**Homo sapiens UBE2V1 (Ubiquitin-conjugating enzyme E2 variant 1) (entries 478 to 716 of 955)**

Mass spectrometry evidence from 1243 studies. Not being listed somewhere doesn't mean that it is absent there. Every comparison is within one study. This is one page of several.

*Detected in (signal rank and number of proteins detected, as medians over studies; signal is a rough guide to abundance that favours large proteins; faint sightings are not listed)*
* HFF-1 cells (Homo sapiens with Human betaherpesvirus 5)  no. 1200 of 5100 (1 study)
* vertebral bone marrow  no. 450 of 760 (1 study)
* peripheral blood mononuclear cells  no. 1200 of 5900 (5 studies, 550 to 2000)
* HCA2 fibroblasts  no. 720 of 2000 (1 study)
* HFFF-TERT fibroblasts (Homo sapiens with Vaccinia virus)  no. 1400 of 6900 (2 studies, 1200 to 1600)
* bronchial epithelial cells (Homo sapiens with Severe acute respiratory syndrome coronavirus 2)  no. 1200 of 5400 (1 study)
* HFFF-TERT fibroblasts  no. 1400 of 6900 (2 studies, 1200 to 1500)
* intervertebral disc (Homo sapiens with Mycobacterium tuberculosis)  no. 610 of 1400 (1 study)
* sperm  no. 1000 of 4000 (3 studies, 670 to 1700)
* HEK293T cells (Homo sapiens with Human immunodeficiency virus 1)  no. 490 of 890 (1 study)
* substantia nigra  no. 1200 of 5000 (2 studies, 1100 to 1300)
* iPSC-derived cardiac cells  no. 1400 of 6800 (1 study)
* placenta  no. 660 of 1600 (3 studies, 260 to 860)
* 92-1 cells  no. 900 of 2900 (1 study)
* Patu-T cells  no. 870 of 2800 (1 study)
* colorectal cancer organoids  no. 1000 of 3800 (2 studies, 450 to 1600)
* tear fluid and conjunctival cells  no. 550 of 1100 (1 study)
* KYSE-270 cells  no. 1500 of 8300 (1 study)
* bronchoalveolar lavage fluid  no. 730 of 1900 (4 studies, 360 to 1100)
* H4 cells  no. 1200 of 5100 (1 study)
* HCT116 cells  no. 1200 of 5300 (27 studies, middle half 540 to 1700)
* embryoid bodies  no. 1400 of 7200 (1 study)
* iPSC-derived cortical neurons  no. 1300 of 5500 (2 studies, 290 to 2200)
* colon goblet cells  no. 1400 of 6800 (1 study)
* oral squamous cell carcinoma  no. 1200 of 4600 (1 study)
* tumor-associated macrophages  no. 1200 of 4700 (2 studies, 750 to 1600)
* hepatic stellate cells  no. 1400 of 6400 (1 study)
* intestinal epithelial cell monolayers  no. 1300 of 5500 (1 study)
* SiHa cells  no. 660 of 1400 (1 study)
* embryonic stem cells  no. 1300 of 5100 (5 studies, 610 to 2200)
* skin  no. 1000 of 3400 (8 studies, middle half 590 to 1600)
* dental pulp  no. 520 of 870 (1 study)
* induced hepatocytes  no. 1400 of 5900 (1 study)
* HFE cells  no. 730 of 1700 (1 study)
* bronchial epithelial cells (Homo sapiens with Severe acute respiratory syndrome-related coronavirus)  no. 1300 of 5400 (1 study)
* skeletal muscle myotubes  no. 1100 of 3600 (1 study)
* granulosa cells  no. 1200 of 4600 (3 studies, 570 to 2100)
* temporal cortex  no. 1200 of 4300 (1 study)
* right atrial appendage  no. 1100 of 3900 (1 study)
* pericytes (Homo sapiens with Severe acute respiratory syndrome coronavirus 2)  no. 1500 of 6500 (1 study)
* hepatocytes  no. 1100 of 3500 (7 studies, 790 to 2700)
* coronary artery  no. 540 of 880 (1 study)
* oocytes  no. 790 of 1900 (1 study)
* 2-cell embryo  no. 1400 of 6100 (1 study)
* OECM-1 cells  no. 1500 of 6700 (1 study)
* blastocyst  no. 1400 of 5800 (1 study)
* cardiac microtissue  no. 1000 of 3300 (1 study)
* CA1 region of hippocampus  no. 1300 of 5300 (1 study)
* 786-O cells  no. 790 of 1900 (2 studies, 680 to 910)
* urothelial tumoroids  no. 1100 of 3800 (1 study)
* HT-1080 cells  no. 1300 of 5000 (3 studies, 490 to 1700)
* MOLT-4 cells  no. 1400 of 5600 (2 studies, 760 to 2000)
* NCM460 cells  no. 670 of 1300 (1 study)
* meibomian gland carcinoma cells  no. 1100 of 3800 (1 study)
* RPMI-8226 cells  no. 1400 of 6200 (2 studies, 730 to 2200)
* aortic valve  no. 1100 of 3800 (1 study)
* bone marrow reticulocytes  no. 770 of 1700 (1 study)
* CD34+ bone marrow cells  no. 1200 of 4100 (1 study)
* RKO cells  no. 1300 of 4700 (8 studies, middle half 1100 to 1400)
* NCI-H1568 cells  no. 1600 of 7200 (1 study)
* urothelial tumor cells  no. 1100 of 3700 (1 study)
* double-positive cells  no. 1400 of 5800 (1 study)
* neurons  no. 1400 of 5800 (1 study)
* HFFF2 cells  no. 1500 of 6700 (1 study)
* low-grade serous ovarian carcinoma cell lines  no. 1400 of 5500 (1 study)
* glioma stem cells  no. 1600 of 7000 (3 studies, 450 to 1700)
* intervertebral disc  no. 700 of 1400 (1 study)
* neural retina  no. 540 of 810 (1 study)
* SK-N-BE(2)-C cells  no. 1300 of 4700 (1 study)
* metastatic pancreatic ductal adenocarcinoma tumor  no. 1600 of 7000 (1 study)
* saliva  no. 590 of 960 (2 studies, 450 to 740)
* peripheral blood leukemia cells  no. 1400 of 5600 (3 studies, 970 to 2700)
* tubulointerstitium  no. 690 of 1300 (1 study)
* peripheral blood AML blasts  no. 1400 of 5500 (1 study)
* high-grade glioma  no. 1100 of 3500 (2 studies, 660 to 1600)
* HCC1937 cells  no. 1200 of 4100 (1 study)
* SCC-25 cells  no. 1100 of 3300 (1 study)
* exocrine pancreas parenchyma  no. 1500 of 5900 (1 study)
* kidney organoids  no. 1200 of 3800 (2 studies, 520 to 1900)
* esophagus  no. 1000 of 2800 (4 studies, 280 to 3400)
* AML blasts  no. 1400 of 5000 (1 study)
* colon organoids  no. 1400 of 5400 (2 studies, 850 to 2000)
* BPH1 cells  no. 780 of 1600 (1 study)
* SU-DIPGXIII cells  no. 1000 of 2600 (1 study)
* pericytes  no. 1600 of 6500 (1 study)
* OCI-Ly1 cells  no. 1800 of 7900 (1 study)
* gingival crevicular fluid  no. 590 of 880 (1 study)
* lung  no. 1100 of 3200 (8 studies, middle half 580 to 1800)
* brainstem  no. 1300 of 4000 (1 study)
* ileum  no. 1200 of 3500 (1 study)
* HEL cells  no. 1500 of 5500 (1 study)
* gingiva  no. 750 of 1400 (1 study)
* SUM159PT cells  no. 1500 of 5500 (3 studies, 440 to 1500)
* teratoma  no. 1200 of 3400 (1 study)
* iPS cells  no. 1200 of 3800 (4 studies, 360 to 2200)
* dorsolateral prefrontal cortex  no. 1100 of 2800 (1 study)
* H292 cells  no. 820 of 1700 (1 study)
* glioblastoma primary cells  no. 1100 of 3200 (1 study)
* pancreatic neuroendocrine neoplasm  no. 1700 of 7000 (1 study)
* HFE145 cells  no. 990 of 2400 (1 study)
* germinal vesicle oocytes  no. 1600 of 6000 (1 study)
* liver sinusoidal endothelial cells  no. 1700 of 6800 (1 study)
* CHLA-266 cells  no. 1100 of 2700 (1 study)
* testis  no. 1600 of 5700 (1 study)
* prostate  no. 1000 of 2500 (3 studies, 650 to 1100)
* mammary epithelial and breast cancer cell lines  no. 1300 of 4300 (1 study)
* bone marrow mesenchymal stem cells  no. 1300 of 4000 (1 study)
* hepatocyte spheroids  no. 1200 of 3200 (3 studies, 1100 to 1600)
* ovarian carcinoma  no. 1400 of 4400 (1 study)
* HL-60 cells  no. 940 of 2000 (3 studies, 630 to 1400)
* lung alveoli  no. 860 of 1700 (1 study)
* HFFF-TERT fibroblasts (Homo sapiens with human cytomegalovirus)  no. 1600 of 5800 (1 study)
* CHME3 cells  no. 1300 of 3800 (1 study)
* thyroid  no. 930 of 1900 (3 studies, 870 to 1100)
* breast  no. 1200 of 3500 (2 studies, 670 to 1800)
* cancer-associated fibroblasts  no. 1700 of 6700 (2 studies, 270 to 3200)
* kidney cortex  no. 1700 of 6200 (1 study)
* bile duct  no. 1100 of 2800 (2 studies, 400 to 1800)
* CD3+ T cells  no. 1200 of 3100 (1 study)
* SNU-475 cells  no. 690 of 1000 (1 study)
* hippocampus  no. 1400 of 4100 (4 studies, 260 to 1500)
* THP-1 cells (Homo sapiens with Semliki Forest virus)  no. 1500 of 4900 (1 study)
* NUGC cells  no. 1000 of 2200 (1 study)
* NBL-S cells  no. 1400 of 3900 (1 study)
* pancreatic cancer cells  no. 1800 of 7000 (2 studies, 1300 to 2300)
* endothelial cells  no. 1100 of 2700 (2 studies, 540 to 1700)
* cerebrospinal fluid  no. 710 of 1100 (2 studies, 640 to 770)
* right atrium  no. 1600 of 5200 (2 studies, 1400 to 1800)
* cerebellum  no. 1300 of 3500 (4 studies, 320 to 2000)
* SK-N-SH cells (Homo sapiens with Severe acute respiratory syndrome coronavirus 2)  no. 1500 of 4600 (1 study)
* pleura  no. 1600 of 5500 (1 study)
* kidney  no. 1200 of 2800 (4 studies, 660 to 1700)
* colon submucosa/wall  no. 1200 of 3000 (1 study)
* coronary artery endothelial cells  no. 1100 of 2600 (2 studies, 680 to 1600)
* BT12 cells  no. 1100 of 2400 (1 study)
* anus  no. 1100 of 2600 (1 study)
* patient-derived glioblastoma cells  no. 1400 of 4100 (1 study)
* pancreatic ductal adenocarcinoma xenograft (Homo sapiens with Mus musculus)  no. 1200 of 2800 (1 study)
* glioblastoma tumor  no. 1300 of 3100 (1 study)
* pancreatic tumor  no. 1600 of 5100 (4 studies, 760 to 5900)
* left atrium  no. 1700 of 5300 (1 study)
* monocyte-derived dendritic cells  no. 1100 of 2100 (1 study)
* NB4 cells  no. 1600 of 4900 (2 studies, 700 to 2500)
* skeletal muscle fibers  no. 1100 of 2400 (3 studies, 470 to 1300)
* Kasumi-1 cells  no. 1700 of 5200 (2 studies, 930 to 2400)
* internal thoracic artery endothelial cells  no. 1300 of 3000 (1 study)
* amygdala  no. 970 of 1700 (1 study)
* Ewing sarcoma cells  no. 2000 of 7300 (1 study)
* U1 cells (Homo sapiens with Human immunodeficiency virus 1)  no. 1900 of 6400 (1 study)
* epithelial cells  no. 1300 of 2900 (1 study)
* neutrophils  no. 1300 of 3200 (3 studies, 1300 to 1500)
* olfactory bulb  no. 1400 of 3300 (1 study)
* ovarian tumor  no. 2100 of 7700 (2 studies, 600 to 3600)
* oral squamous cell carcinoma tissue  no. 990 of 1700 (1 study)
* stem cell-derived cerebral organoids  no. 1800 of 5600 (1 study)
* lymph node  no. 1100 of 2000 (1 study)
* placental villi (Homo sapiens with Zika virus)  no. 1400 of 3200 (1 study)
* MDA-MB-468 cells  no. 1500 of 4000 (3 studies, 1400 to 3600)
* perirhinal cortex  no. 1700 of 4900 (1 study)
* Calu-3 cells  no. 2100 of 7400 (1 study)
* tumor  no. 1900 of 6200 (1 study)
* pancreatic stroma  no. 1800 of 5300 (1 study)
* prostate tumor xenograft  no. 960 of 1500 (1 study)
* articular chondrocytes  no. 2100 of 7200 (1 study)
* UPMM3 cells  no. 1400 of 3200 (1 study)
* Huh7 cells (Homo sapiens with Dengue virus)  no. 1100 of 1800 (1 study)
* WPMY-1 cells  no. 1400 of 3100 (1 study)
* SGBS preadipocytes  no. 1300 of 2600 (1 study)
* HFFF2 cells (Homo sapiens with Human betaherpesvirus 5)  no. 2100 of 6800 (1 study)
* glioblastoma stem cells  no. 1500 of 3400 (1 study)
* ERα-CALUX cells  no. 1700 of 4700 (1 study)
* cancer cell lines  no. 2100 of 6900 (2 studies, 880 to 3300)
* cortical neurons  no. 1200 of 2200 (1 study)
* LS180 cells  no. 2700 of 11000 (1 study)
* MCF7 and T47D cells  no. 2200 of 7400 (1 study)
* left atrial appendage  no. 1200 of 2200 (1 study)
* UPMM2 cells  no. 1400 of 3000 (1 study)
* MelJuSo cells  no. 1800 of 5000 (2 studies, 1400 to 2200)
* iPSC-derived neuronal cells  no. 2300 of 7600 (1 study)
* UPMD2 cells  no. 1500 of 3200 (1 study)
* monocytes  no. 1400 of 2900 (4 studies, 790 to 1500)
* CD4+CCR6+ T cells  no. 1800 of 5000 (1 study)
* NCI-H929 cells  no. 2400 of 8500 (1 study)
* lung tumor  no. 1800 of 4700 (3 studies, 1200 to 2200)
* H4 neuroglioma cells  no. 1500 of 3500 (1 study)
* MKN45 cells  no. 1300 of 2400 (1 study)
* Huh7 xenograft tumor (Homo sapiens with Mus musculus)  no. 1800 of 4400 (1 study)
* cortical plate  no. 1400 of 2600 (1 study)
* T-REx-293 cells  no. 1900 of 5200 (1 study)
* low-density neutrophils  no. 1500 of 3200 (1 study)
* bone marrow leukemic blasts  no. 1200 of 2200 (1 study)
* LS174T cells  no. 1600 of 3500 (1 study)
* Ramos cells  no. 1800 of 4500 (3 studies, 520 to 2200)
* urine  no. 1300 of 2400 (2 studies, 1300 to 1400)
* monocytes (Homo sapiens with Zika virus)  no. 1500 of 2800 (1 study)
* Expi293F cells  no. 1600 of 3400 (1 study)
* olfactory mucosa  no. 1600 of 3300 (1 study)
* transplanted colon organoids  no. 1900 of 4700 (1 study)
* neuroblastoma cells  no. 1700 of 3800 (1 study)
* pancreatic cancer cell lines  no. 1600 of 3500 (1 study)
* RH36 cells  no. 1800 of 4300 (1 study)
* HSMM-C3 cells  no. 1800 of 4100 (1 study)
* Flp-In T-REx 293 cells  no. 2500 of 8300 (1 study)
* retina  no. 1800 of 4100 (2 studies, 940 to 2600)
* fibroblasts (Homo sapiens with Human betaherpesvirus 5)  no. 2300 of 6900 (1 study)
* A549 cells (Homo sapiens with Human adenovirus C serotype 5)  no. 2100 of 5600 (1 study)
* Tig120 fibroblasts  no. 1600 of 3500 (1 study)
* cortical organoids  no. 2000 of 4900 (3 studies, 880 to 2900)
* U-937 cells  no. 2200 of 6100 (4 studies, 960 to 3300)
* thymus  no. 1600 of 3100 (1 study)
* midbrain organoids  no. 1900 of 4400 (2 studies, 800 to 3000)
* placental villi  no. 1600 of 3200 (1 study)
* HMC3 cells  no. 2600 of 8100 (2 studies, 430 to 4800)
* JJN-3 cells  no. 2700 of 8400 (1 study)
* stem cell-derived cardiomyocyte aggregates  no. 1900 of 4000 (1 study)
* iPSC-derived neural cells  no. 2700 of 8300 (1 study)
* thoracic aorta  no. 2400 of 6800 (1 study)
* Ishikawa cells  no. 2200 of 5400 (2 studies, 570 to 3800)
* LM3 cells  no. 2200 of 5300 (1 study)
* HEK293T cells (Homo sapiens with Severe acute respiratory syndrome coronavirus 2)  no. 2200 of 5200 (1 study)
* SNU-C5 cells (Homo sapiens with Escherichia coli)  no. 2900 of 9100 (1 study)
* HCCLM3 cells  no. 2300 of 5800 (1 study)
* muscle-tendon tissue  no. 1700 of 3000 (1 study)
* VL-17A cells  no. 2400 of 6100 (1 study)
* bladder cancer cell lines  no. 2200 of 4900 (1 study)
* MDA-MB-415 cells  no. 2000 of 4000 (1 study)
* SNU-C5 cells  no. 2800 of 8000 (1 study)
* regulatory T cells  no. 1800 of 3100 (1 study)
* paraganglioma  no. 1900 of 3500 (1 study)
* NLF cells  no. 1900 of 3600 (1 study)
* WaGa cells (Homo sapiens with Merkel cell polyomavirus)  no. 2000 of 4000 (1 study)
* ACH-3P cells  no. 1600 of 2600 (1 study)
* jejunal enterocytes  no. 2600 of 6200 (1 study)
* OMM2.3 cells  no. 1900 of 3300 (1 study)
* KMS-34 cells  no. 2300 of 4700 (1 study)
* A673 cells  no. 2600 of 5900 (2 studies, 1800 to 3400)
* conventional CD4+ T cells  no. 1900 of 3000 (1 study)
* mammary xenograft tumor (Homo sapiens with Mus musculus)  no. 3100 of 8100 (1 study)
* KBM-7 cells  no. 3000 of 7500 (1 study)